Rattus norvegicus 60 kDa heat shock protein, mitochondrial (Hspd1)

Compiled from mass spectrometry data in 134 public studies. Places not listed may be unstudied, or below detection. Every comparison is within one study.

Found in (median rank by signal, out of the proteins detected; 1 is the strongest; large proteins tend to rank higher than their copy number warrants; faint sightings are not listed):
  oligodendrocyte precursor cells — no. 6 of 3400 (1 study)
  R28 cells — no. 7 of 4200 (1 study)
  glomerulus — no. 10 of 6200 (1 study)
  kidney tubules — no. 11 of 5900 (1 study)
  INS-1 cells — no. 12 of 5000 (1 study)
  RCS cells — no. 10 of 3400 (1 study)
  Sertoli cells — no. 17 of 4400 (1 study)
  liver microtissues — no. 9 of 880 (1 study)
  ovary — no. 18 of 2400 (1 study)
  atrial cardiomyocytes — no. 30 of 4400 (1 study)
  kidney — no. 29 of 4000 (6 studies, 20 to 37)
  left ventricle — no. 34 of 5400 (1 study)
  cortical neurons — no. 30 of 3300 (2 studies, 27 to 32)
  right atrium — no. 42 of 5700 (1 study)
  cardiomyocytes — no. 33 of 3500 (4 studies, 8 to 50)
  cardiomyocyte-neuron co-culture — no. 28 of 2500 (1 study)
  left atrium — no. 43 of 5600 (1 study)
  visual cortex — no. 26 of 1900 (1 study)
  nucleus accumbens — no. 48 of 5900 (2 studies, 31 to 64)
  right ventricle — no. 36 of 3200 (2 studies, 33 to 38)
  medial amygdala — no. 43 of 4500 (1 study)
  heart ventricle — no. 30 of 2100 (1 study)
  INS-1 832/13 cells — no. 37 of 3200 (1 study)
  INS-1E cells — no. 54 of 6300 (2 studies, 25 to 82)
  lateral septum — no. 42 of 3800 (1 study)
  liver — no. 39 of 3000 (14 studies, middle half 25 to 48)
  medial prefrontal cortex — no. 50 of 4500 (1 study)
  neurointermediate lobe of pituitary — no. 69 of 7400 (2 studies, 61 to 77)
  heart primordium — no. 70 of 7200 (1 study)
  cultured neuronal cells — no. 79 of 6300 (1 study)
  cardiac fibroblasts — no. 54 of 2800 (1 study)
  primitive heart tube — no. 87 of 7100 (1 study)
  hippocampus — no. 69 of 4000 (11 studies, middle half 58 to 89)
  astrocytes — no. 56 of 2200 (2 studies, 50 to 63)
  thymus — no. 75 of 3800 (1 study)
  cerebellum molecular layer — no. 87 of 5100 (1 study)
  cerebellar white matter — no. 86 of 4900 (1 study)
  brain — no. 70 of 3200 (9 studies, middle half 52 to 110)
  primary hepatocytes — no. 58 of 2200 (1 study)
  neocortex — no. 73 of 3300 (1 study)
  heart — no. 60 of 2100 (14 studies, middle half 37 to 84)
  heart left ventricle — no. 79 of 3000 (6 studies, 61 to 180)
  spermatocytes — no. 97 of 4300 (1 study)
  bone marrow mesenchymal stromal cells — no. 130 of 7300 (1 study)
  frontal cortex — no. 120 of 5800 (2 studies, 58 to 180)
  spinal cord — no. 120 of 5500 (4 studies, 99 to 220)
  spinal dorsal horn — no. 70 of 1700 (1 study)
  C6 cells — no. 60 of 1100 (2 studies, 42 to 77)
  ependymal cells — no. 68 of 1100 (1 study)
  spermatids — no. 130 of 4200 (1 study)
  NR8383 cells — no. 130 of 3700 (2 studies)
  colon — no. 92 of 1800 (1 study)
  cerebral cortex — no. 150 of 3900 (1 study)
  spleen — no. 130 of 2600 (1 study)
  plantaris muscle — no. 93 of 1100 (1 study)
  lung — no. 200 of 5100 (3 studies, 180 to 330)
  testis — no. 160 of 3000 (4 studies, 140 to 200)
  prostate — no. 190 of 3900 (1 study)
  trigeminal ganglion — no. 220 of 4800 (1 study)
  submandibular gland — no. 240 of 4700 (1 study)
  cochlea — no. 160 of 2000 (1 study)
  skeletal muscle — no. 180 of 2600 (2 studies)
  NR8383 macrophages — no. 140 of 1300 (1 study)
  muscle — no. 140 of 1400 (1 study)
  gastrocnemius muscle — no. 85 of 400 (1 study)
  skin — no. 120 of 780 (1 study)
  retina — no. 100 of 520 (2 studies, 72 to 140)
  tibialis anterior muscle — no. 200 of 640 (1 study)
  blood — no. 310 of 1400 (1 study)
  periodontal ligament — no. 120 of 190 (1 study)
  PC12 cells — no. 800 of 3600 (3 studies, 100 to 1300)
  bronchoalveolar lavage fluid — no. 320 of 470 (1 study)

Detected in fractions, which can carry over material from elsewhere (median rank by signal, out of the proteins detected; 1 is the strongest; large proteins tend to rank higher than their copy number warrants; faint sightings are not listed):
  cardiomyocytes, membranes and myofilaments — no. 5 of 1500 (1 study)
  hippocampus, synaptosomes — no. 13 of 2100 (1 study)
  frontal cortex, synaptosomes — no. 25 of 6700 (1 study)
  prefrontal cortex, cytosol — no. 12 of 1200 (2 studies, 11 to 12)
  INS-1E cells, membranes — no. 38 of 9300 (1 study)
  cultured neurons, membranes — no. 24 of 2300 (1 study)
  prefrontal cortex, synaptosomes — no. 21 of 1800 (1 study)
  hippocampus, synaptoneurosomes — no. 31 of 3800 (1 study)
  heart, mitochondria — no. 19 of 790 (1 study)
  right ventricle, mitochondria — no. 41 of 2500 (1 study)
  striatum, membranes — no. 50 of 2400 (1 study)
  prefrontal cortex, non-synaptic mitochondria — no. 48 of 960 (1 study)
  spleen, extracellular matrix extract — no. 52 of 480 (1 study)
  PC12 cells, culture medium — no. 85 of 1200 (1 study)
  adrenal cortex, extracellular matrix — no. 34 of 170 (1 study)
  prefrontal cortex, synaptosol — no. 89 of 850 (1 study)
  kidney, mitochondria — no. 96 of 810 (1 study)
  INS-1E cells, nucleus — no. 400 of 9300 (1 study)
  L6 myoblasts, membranes — no. 450 of 6200 (1 study)
  outer renal cortex, depleted of abundant proteins — no. 250 of 1500 (1 study)
  primary hepatocytes, culture medium — no. 180 of 720 (1 study)
  juxtamedullary renal cortex, depleted of abundant proteins — no. 420 of 1500 (1 study)
  liver, microsomes — no. 810 of 5400 (1 study)
  cultured neuronal cells, culture medium — no. 650 of 2900 (1 study)

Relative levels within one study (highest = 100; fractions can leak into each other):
  right ventricle 100, left ventricle 100, right atrium 47, left atrium 47
  liver 100, heart 92, kidney 85, brain 36, down to lung 9
  kidney 100, skeletal muscle 17, testis 16, lung 12
  kidney 100, liver 90, brain 43, testis 22
  fractions of INS-1E cells: membranes 100, whole 56, nucleus 28, cytoplasm 1

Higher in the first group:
  angiotumoroids of primary rat breast tumor cells co-cultured with adipose-derived microvascular fragments in low-attachment culture vs spheroids of primary rat breast tumor cells grown in low-attachment culture | angiotumoroid (tumor cells plus microvascular fragments) vs tumor cell spheroid | 1.6× (n=4)
  angiotumoroids of primary rat breast tumor cells co-cultured with adipose-derived microvascular fragments in low-attachment culture vs spheroids of rat adipose-derived microvascular fragments grown in low-attachment culture | angiotumoroid (tumor cells plus microvascular fragments) vs microvascular fragment spheroid | 1.8× (n=4)
  liver of male Sprague-Dawley rats | pork protein diet vs casein diet | 1.4× (n=10)
  rat PC12 cells (total cell lysate) | ATG5 knockout vs wild type | 2.9× (n=3)

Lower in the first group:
  secreted proteins in the culture medium of rat PC12 cells | VAMP7 knockout vs wild type | 8.7× (n=3)

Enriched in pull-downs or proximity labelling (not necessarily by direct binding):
  anti-HA pull-downs from rat INS-1E cells | Tent5a wild-type pull-down vs uninduced control pull-down | 3.9× (n=4)
  anti-HA pull-downs from rat INS-1E cells | catalytically inactive Tent5a M1 pull-down vs uninduced control pull-down | 7.3× (n=4)

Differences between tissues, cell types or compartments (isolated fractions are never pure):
  Rattus norvegicus | brain vs liver | 2.1× lower (n=3)
  Rattus norvegicus | C6 glioma cells vs astrocytes | 1.7× higher (n=11)
  Rattus norvegicus INS-1E cells | cytoplasm vs total lysate | 50× lower (n=3)
  Rattus norvegicus INS-1E cells | nucleus vs total lysate | 2.1× lower (n=3)
  Rattus norvegicus | kidney vs lung | 10× higher (n=8, technical repeats)
  Rattus norvegicus | tubules vs glomeruli, after ex vivo perifusion | 1.9× higher (n=3)
  heart tissue of rats | left atrium vs left ventricle | 2.1× lower (n=3)
  Rattus norvegicus | liver vs brain | 2.6× higher (n=8, technical repeats)
  Rattus norvegicus | lung vs kidney | 9.1× lower (n=4)
  Rattus norvegicus | skeletal muscle vs liver, both fresh frozen | 1.7× lower (n=4)
  heart tissue of rats | right atrium vs right ventricle | 2.1× lower (n=3)
  Rattus norvegicus | skeletal muscle vs heart | 2.7× lower (n=8, technical repeats)
  Rattus norvegicus | leg muscle vs kidney | 5.2× lower (n=4)
  Rattus norvegicus | testis vs liver, both fresh frozen | 3.9× lower (n=4)
  Rattus norvegicus | testis vs kidney | 6.1× lower (n=4)
  Rattus norvegicus | testis vs liver | 3.9× lower (n=3)